**Dmel\CG17698 – calcium/calmodulin-dependent protein kinase in Drosophila melanogaster [Q5LJP6]**

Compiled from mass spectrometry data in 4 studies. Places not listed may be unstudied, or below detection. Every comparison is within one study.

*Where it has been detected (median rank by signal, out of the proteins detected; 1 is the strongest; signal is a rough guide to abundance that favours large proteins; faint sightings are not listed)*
head — #3400 of 5800 (2 studies, 3300 to 3500)
prepupa — #4500 of 6900 (1 study)

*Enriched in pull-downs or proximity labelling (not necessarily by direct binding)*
DNA pull-downs of in vitro assembled chromatin from Drosophila melanogaster embryo extract incubated with adult head nuclear extract; meta-loop anchor L34_A39 DNA vs control DNA pull-down: 2.1× (n=3)